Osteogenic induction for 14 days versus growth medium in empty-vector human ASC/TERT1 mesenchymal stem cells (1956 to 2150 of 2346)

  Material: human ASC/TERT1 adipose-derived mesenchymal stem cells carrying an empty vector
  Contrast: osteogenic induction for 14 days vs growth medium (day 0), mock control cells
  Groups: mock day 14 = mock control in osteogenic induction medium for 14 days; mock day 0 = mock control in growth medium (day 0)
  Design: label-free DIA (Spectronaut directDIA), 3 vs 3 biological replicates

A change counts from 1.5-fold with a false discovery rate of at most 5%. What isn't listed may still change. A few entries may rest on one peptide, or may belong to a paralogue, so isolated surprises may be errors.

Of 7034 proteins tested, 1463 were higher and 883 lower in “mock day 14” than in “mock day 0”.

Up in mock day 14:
{"gene": "ORMDL1", "accession": "Q9P0S3", "fold_change": "1.8×", "same_direction_in": "3/3"}
{"gene": "FERRY3", "accession": "Q9NQ89", "fold_change": "1.8×", "same_direction_in": "3/3"}
{"gene": "MYH9", "accession": "P35579", "fold_change": "1.8×", "same_direction_in": "3/3"}
{"gene": "SUCLA2", "accession": "Q9P2R7", "fold_change": "1.8×", "same_direction_in": "3/3"}
{"gene": "IQCA1", "accession": "Q86XH1", "fold_change": "1.8×", "same_direction_in": "3/3"}
{"gene": "NDUFA2", "accession": "O43678", "fold_change": "1.8×", "same_direction_in": "3/3"}
{"gene": "COLGALT1", "accession": "Q8NBJ5", "fold_change": "1.8×", "same_direction_in": "3/3"}
{"gene": "GALNS", "accession": "P34059", "fold_change": "1.8×", "same_direction_in": "3/3"}
{"gene": "UAP1L1", "accession": "Q3KQV9", "fold_change": "1.8×", "same_direction_in": "3/3"}
{"gene": "EFL1", "accession": "Q7Z2Z2", "fold_change": "1.8×", "same_direction_in": "3/3"}
{"gene": "BCL2L13", "accession": "Q9BXK5", "fold_change": "1.8×", "same_direction_in": "3/3"}
{"gene": "TIMP3", "accession": "P35625", "fold_change": "1.8×", "same_direction_in": "3/3"}
{"gene": "TRPM4", "accession": "Q8TD43", "fold_change": "1.8×", "same_direction_in": "3/3"}
{"gene": "ILK", "accession": "Q13418", "fold_change": "1.8×", "same_direction_in": "3/3"}
{"gene": "BCAP29", "accession": "Q9UHQ4", "fold_change": "1.8×", "same_direction_in": "3/3"}
{"gene": "FLOT2", "accession": "Q14254", "fold_change": "1.8×", "same_direction_in": "3/3"}
{"gene": "VSNL1", "accession": "P62760", "fold_change": "1.8×", "same_direction_in": "3/3"}
{"gene": "STAT5A", "accession": "P42229", "fold_change": "1.8×", "same_direction_in": "3/3"}
{"gene": "ANTXR2", "accession": "P58335", "fold_change": "1.8×", "same_direction_in": "3/3"}
{"gene": "TMED2", "accession": "Q15363", "fold_change": "1.8×", "same_direction_in": "3/3"}
{"gene": "SSR1", "accession": "P43307", "fold_change": "1.8×", "same_direction_in": "3/3"}
{"gene": "MOB3A", "accession": "Q96BX8", "fold_change": "1.8×", "same_direction_in": "3/3"}
{"gene": "COX7A2L", "accession": "O14548", "fold_change": "1.8×", "same_direction_in": "3/3"}
{"gene": "SLC1A5", "accession": "Q15758", "fold_change": "1.8×", "same_direction_in": "3/3"}
{"gene": "ALG13", "accession": "Q9NP73", "fold_change": "1.8×", "same_direction_in": "3/3"}
{"gene": "TMEM47", "accession": "Q9BQJ4", "fold_change": "1.8×", "same_direction_in": "3/3"}
{"gene": "SESTD1", "accession": "Q86VW0", "fold_change": "1.8×", "same_direction_in": "3/3"}
{"gene": "HLTF", "accession": "Q14527", "fold_change": "1.8×", "same_direction_in": "3/3"}
{"gene": "DAB2", "accession": "P98082", "fold_change": "1.8×", "same_direction_in": "3/3"}
{"gene": "ATP11C", "accession": "Q8NB49", "fold_change": "1.8×", "same_direction_in": "3/3"}
{"gene": "NDUFS7", "accession": "O75251", "fold_change": "1.8×", "same_direction_in": "3/3"}
{"gene": "RALGAPB", "accession": "Q86X10", "fold_change": "1.8×", "same_direction_in": "3/3"}
{"gene": "DGKA", "accession": "P23743", "fold_change": "1.8×", "same_direction_in": "3/3"}
{"gene": "LDLR", "accession": "P01130", "fold_change": "1.8×", "same_direction_in": "3/3"}
{"gene": "SEC62", "accession": "Q99442", "fold_change": "1.8×", "same_direction_in": "3/3"}
{"gene": "PHETA2", "accession": "Q6ICB4", "fold_change": "1.8×", "same_direction_in": "3/3"}
{"gene": "PGRMC1", "accession": "O00264", "fold_change": "1.8×", "same_direction_in": "3/3"}
{"gene": "ADD3", "accession": "Q9UEY8", "fold_change": "1.8×", "same_direction_in": "3/3"}
{"gene": "UTRN", "accession": "P46939", "fold_change": "1.8×", "same_direction_in": "3/3"}
{"gene": "RSU1", "accession": "Q15404", "fold_change": "1.8×", "same_direction_in": "3/3"}
{"gene": "SLC26A11", "accession": "Q86WA9", "fold_change": "1.8×", "same_direction_in": "3/3"}
{"gene": "VCL", "accession": "P18206", "fold_change": "1.8×", "same_direction_in": "3/3"}
{"gene": "HYI", "accession": "Q5T013", "fold_change": "1.8×", "same_direction_in": "3/3"}
{"gene": "ADD1", "accession": "P35611", "fold_change": "1.8×", "same_direction_in": "3/3"}
{"gene": "HAX1", "accession": "O00165", "fold_change": "1.8×", "same_direction_in": "3/3"}
{"gene": "SLC16A7", "accession": "O60669", "fold_change": "1.8×", "same_direction_in": "3/3"}
{"gene": "CD68", "accession": "P34810", "fold_change": "1.8×", "same_direction_in": "3/3"}
{"gene": "GSTCD", "accession": "Q8NEC7", "fold_change": "1.8×", "same_direction_in": "3/3"}
{"gene": "TCIRG1", "accession": "Q13488", "fold_change": "1.8×", "same_direction_in": "3/3"}
{"gene": "NDUFA8", "accession": "P51970", "fold_change": "1.8×", "same_direction_in": "3/3"}
{"gene": "P3H1", "accession": "Q32P28", "fold_change": "1.8×", "same_direction_in": "3/3"}
{"gene": "GPAA1", "accession": "O43292", "fold_change": "1.8×", "same_direction_in": "3/3"}
{"gene": "SLC35A4", "accession": "L0R6Q1", "fold_change": "1.8×", "same_direction_in": "3/3"}
{"gene": "ATP11B", "accession": "Q9Y2G3", "fold_change": "1.8×", "same_direction_in": "3/3"}
{"gene": "TK2", "accession": "O00142", "fold_change": "1.8×", "same_direction_in": "3/3"}
{"gene": "TMCO3", "accession": "Q6UWJ1", "fold_change": "1.8×", "same_direction_in": "3/3"}
{"gene": "RHBDD3", "accession": "Q9Y3P4", "fold_change": "1.8×", "same_direction_in": "3/3"}
{"gene": "EPB41L1", "accession": "Q9H4G0", "fold_change": "1.8×", "same_direction_in": "3/3"}
{"gene": "PPCS", "accession": "Q9HAB8", "fold_change": "1.8×", "same_direction_in": "3/3"}
{"gene": "APPL2", "accession": "Q8NEU8", "fold_change": "1.7×", "same_direction_in": "3/3"}
{"gene": "HEATR5A", "accession": "Q86XA9", "fold_change": "1.7×", "same_direction_in": "3/3"}
{"gene": "CYBC1", "accession": "Q9BQA9", "fold_change": "1.7×", "same_direction_in": "3/3"}
{"gene": "HEBP1", "accession": "Q9NRV9", "fold_change": "1.7×", "same_direction_in": "3/3"}
{"gene": "PICALM", "accession": "Q13492", "fold_change": "1.7×", "same_direction_in": "3/3"}
{"gene": "AGL", "accession": "P35573", "fold_change": "1.7×", "same_direction_in": "3/3"}
{"gene": "GLIPR2", "accession": "Q9H4G4", "fold_change": "1.7×", "same_direction_in": "3/3"}
{"gene": "NT5C3A", "accession": "Q9H0P0", "fold_change": "1.7×", "same_direction_in": "3/3"}
{"gene": "CNTNAP1", "accession": "P78357", "fold_change": "1.7×", "same_direction_in": "3/3"}
{"gene": "SRGAP1", "accession": "Q7Z6B7", "fold_change": "1.7×", "same_direction_in": "3/3"}
{"gene": "TTC7A", "accession": "Q9ULT0", "fold_change": "1.7×", "same_direction_in": "3/3"}
{"gene": "DYNLT3", "accession": "P51808", "fold_change": "1.7×", "same_direction_in": "3/3"}
{"gene": "RAB4B", "accession": "P61018", "fold_change": "1.7×", "same_direction_in": "3/3"}
{"gene": "TMED10", "accession": "P49755", "fold_change": "1.7×", "same_direction_in": "3/3"}
{"gene": "CKAP4", "accession": "Q07065", "fold_change": "1.7×", "same_direction_in": "3/3"}
{"gene": "UBA7", "accession": "P41226", "fold_change": "1.7×", "same_direction_in": "3/3"}
{"gene": "TJP1", "accession": "Q07157", "fold_change": "1.7×", "same_direction_in": "3/3"}
{"gene": "KRAS", "accession": "P01116", "fold_change": "1.7×", "same_direction_in": "3/3"}
{"gene": "S100A10", "accession": "P60903", "fold_change": "1.7×", "same_direction_in": "3/3"}
{"gene": "GALNT10", "accession": "Q86SR1", "fold_change": "1.7×", "same_direction_in": "3/3"}
{"gene": "TRIM47", "accession": "Q96LD4", "fold_change": "1.7×", "same_direction_in": "3/3"}
{"gene": "C13orf46", "accession": "A0A1B0GUA9", "fold_change": "1.7×", "same_direction_in": "3/3"}
{"gene": "CASP1", "accession": "P29466", "fold_change": "1.7×", "same_direction_in": "3/3"}
{"gene": "RHOA", "accession": "P61586", "fold_change": "1.7×", "same_direction_in": "3/3"}
{"gene": "DHRS1", "accession": "Q96LJ7", "fold_change": "1.7×", "same_direction_in": "3/3"}
{"gene": "LMAN1", "accession": "P49257", "fold_change": "1.7×", "same_direction_in": "3/3"}
{"gene": "UACA", "accession": "Q9BZF9", "fold_change": "1.7×", "same_direction_in": "3/3"}
{"gene": "BLTP2", "accession": "Q14667", "fold_change": "1.7×", "same_direction_in": "3/3"}
{"gene": "STIM1", "accession": "Q13586", "fold_change": "1.7×", "same_direction_in": "3/3"}
{"gene": "SLC25A6", "accession": "P12236", "fold_change": "1.7×", "same_direction_in": "3/3"}
{"gene": "MIA2", "accession": "Q96PC5", "fold_change": "1.7×", "same_direction_in": "3/3"}
{"gene": "TIMP2", "accession": "P16035", "fold_change": "1.7×", "same_direction_in": "3/3"}
{"gene": "PPM1B", "accession": "O75688", "fold_change": "1.7×", "same_direction_in": "3/3"}
{"gene": "LDHD", "accession": "Q86WU2", "fold_change": "1.7×", "same_direction_in": "3/3"}
{"gene": "ADA", "accession": "P00813", "fold_change": "1.7×", "same_direction_in": "3/3"}
{"gene": "ENTPD4", "accession": "Q9Y227", "fold_change": "1.7×", "same_direction_in": "3/3"}
{"gene": "PLPP6", "accession": "Q8IY26", "fold_change": "1.7×", "same_direction_in": "3/3"}
{"gene": "PHLDB1", "accession": "Q86UU1", "fold_change": "1.7×", "same_direction_in": "3/3"}
{"gene": "INF2", "accession": "Q27J81", "fold_change": "1.7×", "same_direction_in": "3/3"}
{"gene": "TSEN15", "accession": "Q8WW01", "fold_change": "1.7×", "same_direction_in": "3/3"}
{"gene": "HYCC1", "accession": "Q9BYI3", "fold_change": "1.7×", "same_direction_in": "3/3"}
{"gene": "CCNH", "accession": "P51946", "fold_change": "1.7×", "same_direction_in": "3/3"}
{"gene": "DCAF1", "accession": "Q9Y4B6", "fold_change": "1.7×", "same_direction_in": "3/3"}
{"gene": "TMED9", "accession": "Q9BVK6", "fold_change": "1.7×", "same_direction_in": "3/3"}
{"gene": "HCCS", "accession": "P53701", "fold_change": "1.7×", "same_direction_in": "3/3"}
{"gene": "COA3", "accession": "Q9Y2R0", "fold_change": "1.7×", "same_direction_in": "3/3"}
{"gene": "NDUFS6", "accession": "O75380", "fold_change": "1.7×", "same_direction_in": "3/3"}
{"gene": "RNASEH2B", "accession": "Q5TBB1", "fold_change": "1.7×", "same_direction_in": "3/3"}
{"gene": "KLHDC4", "accession": "Q8TBB5", "fold_change": "1.7×", "same_direction_in": "3/3"}
{"gene": "RHOC", "accession": "P08134", "fold_change": "1.7×", "same_direction_in": "3/3"}
{"gene": "CUEDC1", "accession": "Q9NWM3", "fold_change": "1.7×", "same_direction_in": "3/3"}
{"gene": "MICAL3", "accession": "Q7RTP6", "fold_change": "1.7×", "same_direction_in": "3/3"}
{"gene": "OTOF", "accession": "Q9HC10", "fold_change": "1.7×", "same_direction_in": "2/2"}
{"gene": "POTEI", "accession": "P0CG38", "fold_change": "1.7×", "same_direction_in": "3/3"}
{"gene": "PML", "accession": "P29590", "fold_change": "1.7×", "same_direction_in": "3/3"}
{"gene": "TOR1A", "accession": "O14656", "fold_change": "1.7×", "same_direction_in": "3/3"}
{"gene": "GLUL", "accession": "P15104", "fold_change": "1.7×", "same_direction_in": "3/3"}
{"gene": "UBLCP1", "accession": "Q8WVY7", "fold_change": "1.7×", "same_direction_in": "3/3"}
{"gene": "PGM2L1", "accession": "Q6PCE3", "fold_change": "1.7×", "same_direction_in": "3/3"}
{"gene": "TSPAN6", "accession": "O43657", "fold_change": "1.7×", "same_direction_in": "3/3"}
{"gene": "CARD19", "accession": "Q96LW7", "fold_change": "1.7×", "same_direction_in": "3/3"}
{"gene": "NDUFA10", "accession": "O95299", "fold_change": "1.7×", "same_direction_in": "3/3"}
{"gene": "ARHGEF6", "accession": "Q15052", "fold_change": "1.7×", "same_direction_in": "3/3"}
{"gene": "ERBB2", "accession": "P04626", "fold_change": "1.7×", "same_direction_in": "3/3"}
{"gene": "CFAP410", "accession": "O43822", "fold_change": "1.7×", "same_direction_in": "3/3"}
{"gene": "ANXA7", "accession": "P20073", "fold_change": "1.7×", "same_direction_in": "3/3"}
{"gene": "PI4KA", "accession": "P42356", "fold_change": "1.7×", "same_direction_in": "3/3"}
{"gene": "RHEB", "accession": "Q15382", "fold_change": "1.7×", "same_direction_in": "3/3"}
{"gene": "FHOD1", "accession": "Q9Y613", "fold_change": "1.7×", "same_direction_in": "3/3"}
{"gene": "ELMOD2", "accession": "Q8IZ81", "fold_change": "1.7×", "same_direction_in": "3/3"}
{"gene": "STK10", "accession": "O94804", "fold_change": "1.7×", "same_direction_in": "3/3"}
{"gene": "PRR14", "accession": "Q9BWN1", "fold_change": "1.7×", "same_direction_in": "3/3"}
{"gene": "RAB7A", "accession": "P51149", "fold_change": "1.7×", "same_direction_in": "3/3"}
{"gene": "UBE2F", "accession": "Q969M7", "fold_change": "1.7×", "same_direction_in": "3/3"}
{"gene": "MOGS", "accession": "Q13724", "fold_change": "1.7×", "same_direction_in": "3/3"}
{"gene": "ROCK2", "accession": "O75116", "fold_change": "1.7×", "same_direction_in": "3/3"}
{"gene": "PDLIM2", "accession": "Q96JY6", "fold_change": "1.7×", "same_direction_in": "3/3"}
{"gene": "CYC1", "accession": "P08574", "fold_change": "1.7×", "same_direction_in": "3/3"}
{"gene": "IKBIP", "accession": "Q70UQ0", "fold_change": "1.7×", "same_direction_in": "3/3"}
{"gene": "ARB2A", "accession": "Q8WUF8", "fold_change": "1.7×", "same_direction_in": "3/3"}
{"gene": "ALDH1L2", "accession": "Q3SY69", "fold_change": "1.7×", "same_direction_in": "3/3"}
{"gene": "GSTT2/GSTT2B", "accession": "P0CG29", "fold_change": "1.7×", "same_direction_in": "3/3"}
{"gene": "CDK19", "accession": "Q9BWU1", "fold_change": "1.7×", "same_direction_in": "3/3"}
{"gene": "ARL15", "accession": "Q9NXU5", "fold_change": "1.7×", "same_direction_in": "3/3"}
{"gene": "FZD2", "accession": "Q14332", "fold_change": "1.7×", "same_direction_in": "3/3"}
{"gene": "SCPEP1", "accession": "Q9HB40", "fold_change": "1.7×", "same_direction_in": "3/3"}
{"gene": "APP", "accession": "P05067", "fold_change": "1.7×", "same_direction_in": "3/3"}
{"gene": "CASP8AP2", "accession": "Q9UKL3", "fold_change": "1.7×", "same_direction_in": "2/2"}
{"gene": "MYL12B/MYL12A", "accession": "O14950", "fold_change": "1.7×", "same_direction_in": "3/3"}
{"gene": "PAFAH2", "accession": "Q99487", "fold_change": "1.7×", "same_direction_in": "3/3"}
{"gene": "HSD17B7", "accession": "P56937", "fold_change": "1.7×", "same_direction_in": "3/3"}
{"gene": "SYTL4", "accession": "Q96C24", "fold_change": "1.7×", "same_direction_in": "3/3"}
{"gene": "TNKS1BP1", "accession": "Q9C0C2", "fold_change": "1.7×", "same_direction_in": "3/3"}
{"gene": "RAD23B", "accession": "P54727", "fold_change": "1.7×", "same_direction_in": "3/3"}
{"gene": "CPM", "accession": "P14384", "fold_change": "1.7×", "same_direction_in": "3/3"}
{"gene": "SRBD1", "accession": "Q8N5C6", "fold_change": "1.7×", "same_direction_in": "3/3"}
{"gene": "NEFM", "accession": "P07197", "fold_change": "1.7×", "same_direction_in": "2/2"}
{"gene": "ECT2L", "accession": "Q008S8", "fold_change": "1.7×", "same_direction_in": "3/3"}
{"gene": "ARHGAP1", "accession": "Q07960", "fold_change": "1.7×", "same_direction_in": "3/3"}
{"gene": "ALDH18A1", "accession": "P54886", "fold_change": "1.7×", "same_direction_in": "3/3"}
{"gene": "WDR41", "accession": "Q9HAD4", "fold_change": "1.7×", "same_direction_in": "3/3"}
{"gene": "PPT2", "accession": "Q9UMR5", "fold_change": "1.7×", "same_direction_in": "3/3"}
{"gene": "ARHGAP10", "accession": "A1A4S6", "fold_change": "1.7×", "same_direction_in": "3/3"}
{"gene": "WARS2", "accession": "Q9UGM6", "fold_change": "1.7×", "same_direction_in": "3/3"}
{"gene": "CASP3", "accession": "P42574", "fold_change": "1.7×", "same_direction_in": "3/3"}
{"gene": "NR2F2", "accession": "P24468", "fold_change": "1.7×", "same_direction_in": "3/3"}
{"gene": "GNAQ", "accession": "P50148", "fold_change": "1.7×", "same_direction_in": "3/3"}
{"gene": "LAMP1", "accession": "P11279", "fold_change": "1.7×", "same_direction_in": "3/3"}
{"gene": "PLBD2", "accession": "Q8NHP8", "fold_change": "1.7×", "same_direction_in": "3/3"}
{"gene": "CHST14", "accession": "Q8NCH0", "fold_change": "1.6×", "same_direction_in": "3/3"}
{"gene": "LMO7", "accession": "Q8WWI1", "fold_change": "1.6×", "same_direction_in": "3/3"}
{"gene": "DGKQ", "accession": "P52824", "fold_change": "1.6×", "same_direction_in": "3/3"}
{"gene": "PRXL2B", "accession": "Q8TBF2", "fold_change": "1.6×", "same_direction_in": "3/3"}
{"gene": "PPP1R12C", "accession": "Q9BZL4", "fold_change": "1.6×", "same_direction_in": "3/3"}
{"gene": "NDUFB4", "accession": "O95168", "fold_change": "1.6×", "same_direction_in": "3/3"}
{"gene": "PGM1", "accession": "P36871", "fold_change": "1.6×", "same_direction_in": "3/3"}
{"gene": "ZDHHC13", "accession": "Q8IUH4", "fold_change": "1.6×", "same_direction_in": "3/3"}
{"gene": "YIPF5", "accession": "Q969M3", "fold_change": "1.6×", "same_direction_in": "3/3"}
{"gene": "FLNB", "accession": "O75369", "fold_change": "1.6×", "same_direction_in": "3/3"}
{"gene": "TTC7B", "accession": "Q86TV6", "fold_change": "1.6×", "same_direction_in": "3/3"}
{"gene": "SLC39A7", "accession": "Q92504", "fold_change": "1.6×", "same_direction_in": "3/3"}
{"gene": "MBLAC2", "accession": "Q68D91", "fold_change": "1.6×", "same_direction_in": "3/3"}
{"gene": "CHID1", "accession": "Q9BWS9", "fold_change": "1.6×", "same_direction_in": "3/3"}
{"gene": "COX6B1", "accession": "P14854", "fold_change": "1.6×", "same_direction_in": "3/3"}
{"gene": "SNX17", "accession": "Q15036", "fold_change": "1.6×", "same_direction_in": "3/3"}
{"gene": "GIPC1", "accession": "O14908", "fold_change": "1.6×", "same_direction_in": "3/3"}
{"gene": "OLFML2A", "accession": "Q68BL7", "fold_change": "1.6×", "same_direction_in": "3/3"}
{"gene": "MAP2K5", "accession": "Q13163", "fold_change": "1.6×", "same_direction_in": "3/3"}
{"gene": "CDK6", "accession": "Q00534", "fold_change": "1.6×", "same_direction_in": "3/3"}
{"gene": "NDUFV3", "accession": "P56181", "fold_change": "1.6×", "same_direction_in": "3/3"}
{"gene": "ANXA5", "accession": "P08758", "fold_change": "1.6×", "same_direction_in": "3/3"}
{"gene": "CLCN7", "accession": "P51798", "fold_change": "1.6×", "same_direction_in": "3/3"}
{"gene": "SAMM50", "accession": "Q9Y512", "fold_change": "1.6×", "same_direction_in": "3/3"}
{"gene": "D2HGDH", "accession": "Q8N465", "fold_change": "1.6×", "same_direction_in": "3/3"}
{"gene": "STK38L", "accession": "Q9Y2H1", "fold_change": "1.6×", "same_direction_in": "3/3"}
{"gene": "MMUT", "accession": "P22033", "fold_change": "1.6×", "same_direction_in": "3/3"}